Gingerglycolipid B

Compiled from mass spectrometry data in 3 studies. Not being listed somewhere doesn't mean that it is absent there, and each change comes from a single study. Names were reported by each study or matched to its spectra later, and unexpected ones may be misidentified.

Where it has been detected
* mother bulb (Corydalis yanhusuo); 1 study
* son bulb (Corydalis yanhusuo); 1 study
* fruit (Eriobotrya japonica); 1 study
* fruit (Prunus armeniaca); 1 study

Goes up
* son bulbs of field-grown Corydalis yanhusuo | maturity period vs expansion period | 1.9-fold (n=3)